Protein GAPT (GAPT) in Homo sapiens [Q8N292]

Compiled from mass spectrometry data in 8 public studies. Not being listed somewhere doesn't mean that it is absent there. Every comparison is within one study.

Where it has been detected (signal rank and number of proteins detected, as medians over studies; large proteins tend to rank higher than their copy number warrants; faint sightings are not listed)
neutrophils  rank 1600 of 5000 (1 study)
peripheral blood mononuclear cells  rank 3300 of 6600 (1 study)
tonsil  rank 3300 of 5000 (1 study)
PLB-985 cells  rank 4100 of 5900 (1 study)
leukemic stem/progenitor cells  rank 5100 of 7800 (1 study)

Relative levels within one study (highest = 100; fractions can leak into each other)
COG-LL-355h cells 100, KOPN-8 cells 48, REH cells 42, P30-OHKUBO cells 36, down to MOLT-16 cells 6

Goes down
large cell neuroendocrine carcinoma vs adenocarcinoma, in early-stage non-small cell lung cancer tumours: 1.3x (n=10)

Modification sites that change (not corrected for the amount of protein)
K81 ubiquitination (GlyGly on lysine) (Q8N292): 3-IB-PP1 (5 min) vs DMSO, in human TMD8 B-cell lymphoma cells expressing analog-sensitive CSK-T266G: 1.7x higher (n=3)
Y93 phosphorylation (Q8N292): 30 min anti-IgM stimulation vs unstimulated, both with DMSO solvent, in human BL-2 Burkitt lymphoma cells: 1.6x higher (n=2)
Y93 tyrosine phosphorylation (Q8N292): 3-IB-PP1 (15 min) vs DMSO, in human TMD8 B-cell lymphoma cells expressing analog-sensitive CSK-T266G: 2.8x higher (n=2)